Title: Solute carrier family 25 member 32 (SLC25A32) in Homo sapiens

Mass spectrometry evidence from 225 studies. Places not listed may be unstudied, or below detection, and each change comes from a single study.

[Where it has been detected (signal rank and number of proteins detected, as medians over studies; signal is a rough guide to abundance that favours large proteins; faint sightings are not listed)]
- CD4+ T cells: no. 1600 of 7700 (1 study)
- Hs 578T cells: no. 1700 of 5800 (1 study)
- VM-Cub-1 cells: no. 1300 of 2400 (1 study)
- aortic smooth muscle cells: no. 2000 of 5300 (1 study)
- SU.86.86 cells: no. 2600 of 7900 (1 study)
- Ramos cells: no. 2400 of 6700 (2 studies, 820 to 4100)
- sperm: no. 2600 of 6800 (2 studies, 2500 to 2600)
- OMM2.3 cells: no. 1900 of 3300 (1 study)
- KYSE-270 cells: no. 3000 of 8300 (1 study)
- D283 Med cells: no. 3200 of 9600 (1 study)
- OCI-AML3 cells: no. 2300 of 4100 (1 study)
- OV231 cells: no. 3000 of 7200 (1 study)
- iPSC-derived endothelial cells: no. 3000 of 6700 (1 study)
- PEO1 cells: no. 3000 of 6300 (1 study)
- OE19 cells: no. 2100 of 3200 (1 study)
- UPMM3 cells: no. 2100 of 3200 (1 study)
- A431 cells: no. 3400 of 8000 (2 studies, 3300 to 3400)
- BE(2)-C cells: no. 3300 of 7400 (1 study)
- BLM cells: no. 3300 of 7700 (1 study)
- IMR-90 cells: no. 3300 of 7500 (1 study)
- T cells: no. 2600 of 4400 (1 study)
- GP2d cells: no. 3100 of 6200 (1 study)
- RKO cells: no. 3200 of 6500 (4 studies, 1400 to 4300)
- fibroblasts: no. 3500 of 7600 (1 study)
- low-grade serous ovarian cancer cells: no. 2300 of 3400 (1 study)
- A549 cells: no. 3800 of 8700 (2 studies, 3000 to 4700)
- MV4-11 cells: no. 3800 of 8400 (2 studies, 2700 to 4900)
- SK-MEL-147 cells: no. 3700 of 8000 (1 study)
- WM239A cells: no. 3600 of 7200 (1 study)
- MDA-MB-231 cells: no. 3300 of 6200 (9 studies, middle half 2900 to 4000)
- NCI-H2030 cells: no. 3800 of 7900 (1 study)
- SW1463 cells: no. 3900 of 8600 (1 study)
- PC-3 cells: no. 3500 of 6600 (8 studies, middle half 2700 to 4000)
- HCT116 cells: no. 3500 of 6700 (17 studies, middle half 3300 to 3900)
- C-28/I2 cells: no. 2700 of 3800 (1 study)
- SK-MEL-28 cells: no. 3600 of 7000 (2 studies, 2000 to 5200)
- proximal tubular epithelial cells: no. 3500 of 6400 (1 study)
- SK-MEL-2 cells: no. 3500 of 6600 (1 study)
- BT-20 cells: no. 3900 of 8100 (1 study)
- MIA PaCa-2 cells: no. 3700 of 7000 (3 studies, 390 to 4900)
- HT-29 cells: no. 4000 of 8300 (4 studies, 1200 to 5800)
- Huh7 cells (Homo sapiens with Severe acute respiratory syndrome coronavirus 2): no. 3800 of 7600 (1 study)
- bladder cancer cell lines: no. 3100 of 4900 (1 study)
- MCF-7 cells: no. 3800 of 7300 (11 studies, middle half 3000 to 4500)
- SK-N-BE(2) cells: no. 3900 of 7600 (1 study)
- SUM159PT cells: no. 3300 of 5500 (1 study)
- 293T cells: no. 3900 of 7600 (1 study)
- 293T cells (Homo sapiens with Severe acute respiratory syndrome coronavirus 2): no. 3900 of 7600 (1 study)
- UM-UC-3 cells: no. 3200 of 5200 (1 study)
- Jurkat cells: no. 4100 of 8400 (3 studies, 3400 to 5400)
- NCI-H1975 cells: no. 4000 of 7900 (1 study)
- DU145 cells: no. 3600 of 6000 (1 study)
- A549 cells (Homo sapiens with Influenza A virus): no. 4300 of 8600 (1 study)
- HMC3 cells: no. 4200 of 8200 (1 study)
- PSN1 cells: no. 4400 of 8900 (1 study)
- THP-1 macrophages: no. 3300 of 4900 (3 studies, 2000 to 3300)
- VCaP cells: no. 3900 of 7100 (1 study)
- OVCAR-3 cells: no. 4400 of 8700 (2 studies, 4000 to 4700)
- HEK293T cells: no. 4200 of 7800 (7 studies, 2200 to 4900)
- A673 cells: no. 3800 of 6300 (1 study)
- A549 cells (Homo sapiens with Human adenovirus C serotype 5): no. 3500 of 5600 (1 study)
- cultured cancer cells: no. 4300 of 8300 (1 study)
- NB1 cells: no. 4400 of 8300 (2 studies, 4300 to 4400)
- astrocytes (Homo sapiens with Human immunodeficiency virus 1 with Severe acute respiratory syndrome coronavirus 2): no. 3600 of 5600 (1 study)
- MDA-MB-468 cells: no. 4500 of 8800 (2 studies, 3100 to 5800)
- LNCaP cells: no. 3900 of 6600 (3 studies, 3700 to 6100)
- SW480 cells: no. 4300 of 7900 (5 studies, 3600 to 5400)
- MCF10A cells: no. 4100 of 7400 (3 studies, 3100 to 4500)
- A375 cells: no. 3800 of 6200 (5 studies, 1500 to 4500)
- HPAF-II cells: no. 3400 of 4900 (1 study)
- astrocytes: no. 3600 of 5600 (1 study)
- prostate cancer cells: no. 4800 of 9600 (1 study)
- N/TERT-1 keratinocytes: no. 4100 of 6900 (1 study)
- heart left ventricle: no. 3600 of 5500 (1 study)
- astrocytes (Homo sapiens with Severe acute respiratory syndrome coronavirus 2): no. 3700 of 5600 (1 study)
- KM12L4a cells: no. 3700 of 5600 (1 study)
- liver: no. 3700 of 5600 (3 studies, 3000 to 4400)
- SNU-C5 cells (Homo sapiens with Escherichia coli): no. 4700 of 9100 (1 study)
- 1321N1 cells: no. 5200 of 11000 (1 study)
- foreskin fibroblasts: no. 4200 of 7200 (1 study)
- U1 cells (Homo sapiens with Human immunodeficiency virus 1): no. 4000 of 6400 (1 study)
- U2OS cells: no. 4200 of 7000 (8 studies, middle half 3400 to 4500)
- TT cells: no. 4500 of 8100 (1 study)
- KG-1 cells: no. 3900 of 6000 (1 study)
- LPS141 cells: no. 4100 of 6600 (1 study)
- HAP1 cells: no. 4200 of 7100 (7 studies, 2000 to 5000)
- NCI-H660 cells: no. 4900 of 9500 (1 study)
- 22Rv1 cells: no. 3900 of 5900 (2 studies, 3200 to 4500)
- DLD-1 cells: no. 4900 of 9300 (2 studies, 4900 to 5000)
- T47D cells: no. 3900 of 5900 (1 study)
- HT-1080 cells: no. 4700 of 8500 (2 studies, 4600 to 4800)
- NCI-H1568 cells: no. 4300 of 7200 (1 study)
- BT-549 cells: no. 4400 of 7200 (2 studies, 4300 to 4400)
- KM12SM cells: no. 4200 of 6700 (1 study)
- U937 cells: no. 4100 of 6400 (1 study)
- gastric cancer cell lines: no. 4500 of 7500 (1 study)
- A549-ACE2 cells: no. 4100 of 6300 (1 study)
- SNU-C5 cells: no. 4600 of 8000 (1 study)
- SK-N-BE(2) cells (Homo sapiens with Human alphaherpesvirus 3): no. 3900 of 5600 (1 study)
- induced neurons: no. 4700 of 8000 (2 studies, 3400 to 6000)
- Huh7 cells: no. 4700 of 7900 (4 studies, 3500 to 7500)
- U-87 MG cells: no. 4800 of 7900 (2 studies, 4500 to 5100)
- NALM-6 cells: no. 4900 of 8100 (1 study)
- JJN-3 cells: no. 5000 of 8400 (1 study)
- K562 cells: no. 4300 of 6200 (9 studies, middle half 3500 to 4600)
- MEG-01 cells: no. 4700 of 7400 (1 study)
- HUVEC: no. 4800 of 7700 (2 studies, 3700 to 5900)
- bone marrow mesenchymal stem cells: no. 4600 of 7100 (1 study)
- A549-ACE2 cells (Homo sapiens with Severe acute respiratory syndrome coronavirus 2): no. 4400 of 6300 (1 study)
- HepG2 cells: no. 5200 of 8900 (2 studies, 5000 to 5400)
- SW620 cells: no. 4700 of 7300 (2 studies, 4200 to 5200)
- prostate cancer organoids: no. 4700 of 7100 (1 study)
- HEK293 cells: no. 5100 of 8200 (5 studies, 4100 to 6100)
- melanoma: no. 4800 of 7300 (1 study)
- osteosarcoma cells: no. 4800 of 7100 (1 study)
- thoracic aorta: no. 4700 of 6800 (1 study)
- SH-SY5Y cells: no. 5500 of 9400 (3 studies, 5300 to 5700)
- induced pluripotent stem cells: no. 4900 of 7300 (3 studies, 4700 to 5300)
- HMy2.C1R cells: no. 5100 of 7700 (1 study)
- glioblastoma cells: no. 5400 of 8700 (2 studies, 4700 to 6100)
- Merkel cell carcinoma xenograft tumor (Homo sapiens with Mus musculus): no. 6000 of 11000 (1 study)
- OV81.2 cells: no. 4900 of 7200 (1 study)
- aortic endothelial cells: no. 5500 of 8600 (1 study)
- 1BR3-hTERT cells: no. 5100 of 7400 (1 study)
- brain endothelial cells: no. 5600 of 8500 (1 study)
- PANC-1 cells: no. 5700 of 8500 (2 studies, 5400 to 6000)
- LS180 cells: no. 6500 of 11000 (1 study)
- iPSC-derived macrophages: no. 6000 of 9100 (1 study)
- lung endothelial cells: no. 5900 of 8500 (1 study)
- embryoid bodies: no. 6200 of 9500 (1 study)
- trophectoderm-like cells: no. 5900 of 8600 (1 study)
- T-REx-293 cells: no. 6100 of 8900 (1 study)
- kidney tubular epithelial cells: no. 6300 of 9200 (1 study)

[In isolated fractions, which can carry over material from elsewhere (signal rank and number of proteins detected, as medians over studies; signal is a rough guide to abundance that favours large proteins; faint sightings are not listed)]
- SHEP21N cells, membranes: no. 620 of 3200 (1 study)
- HCT116 cells, mitochondria: no. 640 of 2700 (1 study)
- U2OS cells, mitochondrial membranes: no. 750 of 3600 (1 study)
- HEK293T cells, mitochondria: no. 760 of 2900 (1 study)

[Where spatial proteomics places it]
- mitochondrion: NCI-H1568 cells, NCI-H1975 cells, Flp-In 293 cells, MRC-5 cells, U2OS cells, HEK293 cells
- mitochondrial membrane: HCC827 cells, MCF7 cells

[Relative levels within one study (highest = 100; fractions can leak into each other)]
- thyroid cancer cells 100, biliary tract cancer cell lines 85, skin cancer cell lines 70, upper aerodigestive tract cancer cell lines 68, down to liver cancer cell lines 44
- BT-549 cells 100, HCC1954 cells 89, HCC1569 cells 79, LCC2 cells 79, down to HCC1187 cells 47
- HCC1419 cells 100, HCC38 cells 73, HCC1143 cells 72, SUM149PT cells 69, down to CAL-51 cells 52
- BT-549 cells 100, HCC2157 cells 95, MDA-MB-231 cells 63, HCC1599 cells 61, down to SUM185PE cells 38
- SU.86.86 cells 100, KYSE-270 cells 79, TT cells 31, COR-L24 cells 12
- PH5CH hepatocytes 100, HuH-1 cells 66, HuH-6 cells 61, PLC/PRF/5 cells 39, down to Huh7 cells 24
- LPS141 cells 100, SK-MEL-2 cells 90, A431 cells 63, BLM cells 60, down to K562 cells 39
- PH5CH-LTm cells 100, PH5CH cells 83, PH5CM-LTb1 cells 74, HuH-1 cells 55, down to Huh7 cells 20
- NOMO-1 cells 100, K562 cells 53, MOLM-16 cells 42

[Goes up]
- human A375 melanoma cells | A922500 (DGAT1 inhibitor, 72 h) vs untreated | 1.7× (n=3)
- human ALL-SIL T-cell acute lymphoblastic leukemia cells | triciribine (6 h) vs DMSO (6 h) | 1.7× (n=4)
- differentiated polarized monolayers of human ARPE-19 cells | LPS (24 h) vs untreated | 1.3× (n=3)
- primary B cells isolated from human peripheral blood and cultured | EBV infection (2 days) vs uninfected | 3.4× (n=3)
- primary B cells isolated from human peripheral blood and cultured | EBV infection (4 days) vs uninfected | 2.7× (n=3)
- primary B cells isolated from human peripheral blood and cultured | EBV infection (7 days) vs uninfected | 1.9× (n=3)
- primary B cells isolated from human peripheral blood and cultured | EBV infection (14 days) vs uninfected | 1.8× (n=3)
- primary B cells isolated from human peripheral blood and cultured | EBV infection (28 days) vs uninfected | 1.7× (n=3)
- human Calu-3 lung adenocarcinoma cells | alpha variant SARS-CoV-2 (7 days) vs not infected | 1.6× (n=3)
- 10-week cortical organoids differentiated from human induced pluripotent stem cells vs human induced pluripotent stem cells (UCLiOO017-A-1 line) | cortical organoids (IDMA medium) vs undifferentiated iPSCs | quantified only in IDMA organoid (n=3)
- mitochondria isolated from human HEK293 cells | YME1L siRNA vs control siRNA, in wild type | 2.3× (n=3)
- human HEK293 wild-type cells | hypoxia (1% O2, 1 week) vs normoxia (21% O2) | 1.8× (n=3)
- human HEK293T cells | TIMMDC1 knockout vs wild type | 1.6× (n=3)
- human HFF-1 foreskin fibroblasts | HCMV infection (72 h) vs mock, in ZAP knockout cells | 1.6× (n=4)
- human HMC3 microglial cells | narciclasine (24 h) vs DMSO | 1.7× (n=3)
- human hiPSC-derived Ngn2-induced neurons vs human hiPSCs | Ngn2-induced neurons (18 days) vs hiPSCs | 2.5× (n=2)
- H9 human embryonic stem cells differentiating into induced neurons by NGN2 induction | day 8 vs day 0 of neuronal differentiation | 1.5× (n=2)
- H9 human embryonic stem cells differentiating into induced neurons by NGN2 induction | day 10 vs day 0 of neuronal differentiation | 1.6× (n=2)
- H9 human embryonic stem cells differentiating into induced neurons by NGN2 induction | day 12 vs day 0 of neuronal differentiation | 1.6× (n=2)
- human iPSC-derived endothelial cells vs human induced pluripotent stem cells | iPSC-derived endothelial cells (day 21) vs undifferentiated iPSCs | 3.4× (n=3)
- human KOLF2.1J iPSCs differentiated into neurons in culture | day 7 of neuronal differentiation vs undifferentiated iPSCs | 2.4× (n=5)
- human LNCaP prostate cancer cells vs human RWPE-1 benign prostate epithelial cells | LNCaP prostate cancer cells vs benign RWPE-1 cells, both in MEM | 1.8× (n=3)
- IL-2 expanded human MAIT cells isolated from blood and cultured | stimulation (anti-CD3/CD28, IL-12, IL-18, 18 h) vs IL-2 only | 1.5× (n=4)
- human MDA-MB-231 triple-negative breast cancer cells | TR-57 (150 nM, 48 h) vs DMSO vehicle | 2.7× (n=11)
- human PC3 prostate cancer cells vs human RWPE-1 benign prostate epithelial cells | PC3 prostate cancer cells vs benign RWPE-1 cells, both in MEM | 1.7× (n=3)
- in vitro differentiated human SGBS adipocytes | rosiglitazone vs DMSO (8 days) | 1.6× (n=3)
- in vitro differentiated human SGBS adipocytes | 10 µM TBBPA vs DMSO (8 days) | 3× (n=4)
- in vitro differentiated human SGBS adipocytes | 10 µM TCBPA vs DMSO (8 days) | 2.6× (n=4)
- in vitro differentiated human SGBS adipocytes | 10 µM TCBPS vs DMSO (8 days) | 1.5× (n=4)
- in vitro stimulated primary human T cells | chronic vs acute stimulation at day 6 | 5.1× (n=3)
- in vitro stimulated primary human T cells | chronic vs acute stimulation at day 8 | 5.4× (n=3)
- human U251 glioblastoma cells under continuous temozolomide treatment | temozolomide for 6 days vs untreated | 1.6× (n=5)
- human U251 glioblastoma cells under continuous temozolomide treatment | temozolomide for 10 days vs untreated | 1.6× (n=5)
- human U2OS cells | EL133 vs Bardoxolone | 1.7× (n=4)
- human UM-Chor1 chordoma cells expressing Cas9 | TBXT-inhibiting DARPin D4 vs control DARPin E3_5, both with non-targeting sgRNA | 1.7× (n=3)

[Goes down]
- BRAF-inhibitor-resistant human A375R melanoma cells selected with PLX4032 | CR-1-31-B (10 nM, 36 h) vs DMSO | 1.7× (n=4)
- human A549-ACE2 cells | DZNep vs vehicle, SARS-CoV infected | quantified only in SARS-CoV vehicle (n=4)
- human neural stem cells differentiated in culture for 14 days vs human neural stem cells in culture | 14 days of differentiation (PBS) vs undifferentiated | 2.4× (n=3)
- human gingival fibroblasts cultured in vitro | HSV-1 infection 36 h vs 0 h | 1.9× (n=3)
- human gingival fibroblasts cultured in vitro | HSV-1 infection 48 h vs 0 h | 1.6× (n=3)
- human gingival fibroblasts cultured in vitro | HSV-1 infection 72 h vs 0 h | 2× (n=3)
- human HCT-116 colon cancer cells | CB039 (24 h) vs DMSO | 1.5× (n=4)
- human HCT116 cells | indisulam (24 h) vs DMSO | 2.5× (n=6)
- human HCT116 colorectal cancer cells | CSC-enriched spheroids in serum-free 3D culture vs adherent parental cells in serum-containing medium | 4.5× (n=3)
- human HEK293 cells | MFN2 knockout vs wild type | 1.5× (n=5)
- human HEK293T cells | chronic heat stress 39 °C for 1 day vs 37 °C, wild type | 1.7× (n=3)
- human HEK293T cells | chronic heat stress 39 °C for 4 days vs 37 °C, wild type | 1.6× (n=3)
- human HEK293T cells | chronic heat stress 39 °C for 4 days vs 37 °C, Hsp90α knockout | 2.3× (n=3)
- human HEK293T cells | chronic heat stress 39 °C for 1 day vs 37 °C, Hsp90β knockout | 1.8× (n=3)
- human HEK293T cells | chronic heat stress 39 °C for 4 days vs 37 °C, Hsp90β knockout | 1.9× (n=3)
- CD34-positive hematopoietic stem cells from mobilized peripheral blood of healthy donors, expanded in vitro | 14 days on 3D PDMS scaffolds vs day 0 | 1.9× (n=4)
- human Hs578T breast cancer cells | CD44 siRNA knockdown vs control | 1.5× (n=3)
- human HT-29 colorectal adenocarcinoma cells | 25 µM mitragynine (24 h) vs DMSO vehicle | 2.1× (n=5)
- human HT-29 colorectal adenocarcinoma cells | 50 µM mitragynine (24 h) vs DMSO vehicle | 1.8× (n=5)
- proliferative early-passage human IMR90 lung fibroblasts | serum starvation (0.01% FBS, 1 day) vs complete medium | 1.7× (n=3)
- human induced pluripotent stem cells 201B7 vs human dermal fibroblasts HDF1388 in culture | iPSC 201B7 vs parental dermal fibroblasts | 2.5× (n=3)
- human MDA-MB-231 breast cancer cells | palbociclib (7 days) vs DMSO, in serum-containing medium | 1.4× (n=2)
- human MDA-MB-231 breast cancer cells | palbociclib (7 days) vs DMSO, serum-free medium for the last 24 h | 1.3× (n=3)
- human MIA PaCa-2 pancreatic cancer cells | hydroxychloroquine vs water control | quantified only in control (n=3)
- human RPE1 cells arrested in G1 with palbociclib | palbociclib 6 days vs 2 days | 1.5× (n=3)
- human SUM159 breast cancer cells | MZ1-resistant vs parental | 4.7× (n=4)
- human U2OS cells | Bardoxolone vs DMSO | 1.6× (n=4)

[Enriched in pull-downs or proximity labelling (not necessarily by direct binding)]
- neutravidin pull-downs of clicked probe-labeled proteins from human epithelial cancer cells | x-alk-TA probe with UV vs without UV | quantified only in x-alk-TA UV (n=4)
- biotinylated DNA pull-downs from nuclear extracts of human glioblastoma stem cells | IQGAP3 promoter region 1 DNA pull-down vs control pull-down | quantified only in promoter region 1 (n=2)
- biotinylated DNA pull-downs from nuclear extracts of human glioblastoma stem cells | IQGAP3 promoter region 2 DNA pull-down vs control pull-down | quantified only in promoter region 2 (n=2)
- Af1521 macrodomain pull-downs from human HEK293T cells expressing YFP-PARP14 vs empty control-bead pull-downs from human HEK293T cells expressing YFP-PARP14 | Af1521 beads vs empty beads, with wild-type PARP14 expressed | quantified only in WT Af1521 (n=5, technical repeats)
- probe-labelled proteins enriched by NeutrAvidin pull-down from human Jurkat cells | probe XO44 (2 µM, 1 h) vs DMSO | 16× (n=3)
- XO44 probe pull-downs from human MV4-11 cells | 1 µM XO44 probe vs no probe (DMSO only) | quantified only in Probe only (n=2)
- biotin-azide Neutravidin pull-downs of photo-crosslinked probe-labelled proteins from human SJSA-1 cells | OP-1 probe (10 µM) vs null probe (20 µM) | quantified only in OP-1 probe (n=4)

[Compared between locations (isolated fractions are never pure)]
- Homo sapiens CD4+ T cells | membrane/organelle fraction vs cytosol, resting cells | 3.2× higher (n=3)
- Homo sapiens | HepG2 cells vs PH5CH hepatocytes | 3.4× lower (n=3)
- Homo sapiens | HLE cells vs PH5CH hepatocytes | 2.9× lower (n=3)